**Caenorhabditis elegans CELE_ZK180.6 Prion-like-(Q/N-rich)-domain-bearing protein**

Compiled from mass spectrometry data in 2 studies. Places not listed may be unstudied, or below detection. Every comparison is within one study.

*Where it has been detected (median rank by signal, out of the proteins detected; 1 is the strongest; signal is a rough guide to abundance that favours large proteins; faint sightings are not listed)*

adult worm — #1100 of 2100 (1 study)

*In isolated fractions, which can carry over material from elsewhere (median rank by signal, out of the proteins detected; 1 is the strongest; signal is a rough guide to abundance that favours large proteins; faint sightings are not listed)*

whole animal, insoluble fraction — #670 of 3900 (1 study)

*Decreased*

single whole adult Caenorhabditis elegans worms | adult day 10 vs adult day 1 | 2.6× (n=10)
single whole adult Caenorhabditis elegans worms | adult day 5 vs adult day 1 | 3× (n=11)
insoluble protein aggregates from Caenorhabditis elegans | day 6 vs day 0, wild type | 1.5× (n=3)